**Putative WD40-like beta propeller repeat family protein (LOC103641407), Zea mays [K7UGU4]**

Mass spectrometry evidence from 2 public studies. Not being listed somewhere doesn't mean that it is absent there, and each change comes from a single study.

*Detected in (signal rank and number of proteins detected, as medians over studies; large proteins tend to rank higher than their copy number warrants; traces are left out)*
- leaf: no. 160 of 1500 (1 study)
- root: no. 620 of 1000 (1 study)

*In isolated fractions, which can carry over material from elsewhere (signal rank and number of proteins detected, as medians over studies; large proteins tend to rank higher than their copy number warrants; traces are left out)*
- leaf, depleted of abundant proteins: no. 480 of 2100 (1 study)

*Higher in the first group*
- drought (10 days) vs well-watered, in inbred B73 — RuBisCO-depleted leaf extracts of maize inbred B73 — 2-fold (n=3)
- PEG osmotic stress vs control in tolerant line — leaves of popcorn maize seedlings of the osmotic-tolerant inbred line 1824-2 — 2.8-fold (n=3)
- PEG osmotic stress vs control in sensitive line — leaves of popcorn maize seedlings of the osmotic-sensitive inbred line 1877-3 — 5-fold (n=3)